# Varicella-zoster virus ORF9, Tegument protein VP22 [Q4JQW6]

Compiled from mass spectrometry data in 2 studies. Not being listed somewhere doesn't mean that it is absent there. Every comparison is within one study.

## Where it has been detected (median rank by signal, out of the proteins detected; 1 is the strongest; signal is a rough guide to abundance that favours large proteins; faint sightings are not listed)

* SK-N-BE(2) cells (Homo sapiens with Human alphaherpesvirus 3)  #14 of 5600 (1 study)
* iPSC-derived neurons (Homo sapiens with Human alphaherpesvirus 3)  #5700 of 8200 (1 study)

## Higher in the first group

* VZV infection (48 h) vs uninfected, in human SK-N-BE2 neuroblastoma cells: 5200x (n=12)
* VZV infection (22 h) vs uninfected, in human SK-N-BE2 neuroblastoma cells: 700x (n=4)
* VZV infection (30 h) vs uninfected, in human SK-N-BE2 neuroblastoma cells: 970x (n=4)